# NPC1 knockout versus wild-type human MNT-1 melanoma cells: protein changes

NPC1 is a late endosomal and lysosomal membrane protein that exports cholesterol from lysosomes; its loss causes Niemann-Pick disease type C, a lysosomal storage disorder. In the pigmented melanoma line MNT-1, NPC1 was disrupted with CRISPR/Cas9, which altered pigmentation, and whole-cell lysates of knockout and parental cells were compared by label-free proteomics.

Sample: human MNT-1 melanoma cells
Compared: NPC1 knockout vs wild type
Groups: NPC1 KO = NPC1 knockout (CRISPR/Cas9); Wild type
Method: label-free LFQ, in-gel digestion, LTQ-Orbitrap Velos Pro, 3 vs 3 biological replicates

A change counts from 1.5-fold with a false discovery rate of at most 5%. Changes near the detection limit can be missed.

Of 3337 proteins compared, 9 were higher and 6 lower in “NPC1 KO” than in “Wild type”.

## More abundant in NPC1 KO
RCC1 [P18754] — 6×, 3/3 agree, q=0.03
RMDN2 [Q96LZ7] — 2.2×, 3/3 agree, q=0.04
DDX42 [Q86XP3] — 1.9×, 3/3 agree, q=0.04
NUDC [Q9Y266] — 1.9×, 3/3 agree, q=0.03
ATXN2 [Q99700] — 1.8×, 3/3 agree, q=0.04
ATP5F1A [P25705] — 1.7×, 3/3 agree, q=0.03
ATP5F1B [P06576] — 1.7×, 3/3 agree, q=0.03
ALDH2 [P05091] — 1.7×, 3/3 agree, q=0.04
ACAA2 [P42765] — 1.7×, 3/3 agree, q=0.03

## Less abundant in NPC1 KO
NME2 [P22392] — 3.2×, 2/2 agree, q=0.03
SLC1A5 [Q15758] — 3.1×, 3/3 agree, q=0.03
THUMPD3 [Q9BV44] — 2.4×, 3/3 agree, q=0.04
DPYSL2 [Q16555] — 1.9×, 3/3 agree, q=0.04
ALDH9A1 [P49189] — 1.9×, 3/3 agree, q=0.03

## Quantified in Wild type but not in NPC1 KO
NPC1 [O15118] — 3/3 replicates

NPC1 was detected only in the parental cells, confirming the knockout. Relatively few proteins differ, including higher levels of the ATP synthase alpha and beta subunits and RCC1 and lower levels of NME2 and the amino acid transporter SLC1A5 in the knockout. The knockout is a single CRISPR-derived line, so some differences may reflect clonal variation rather than NPC1 loss itself.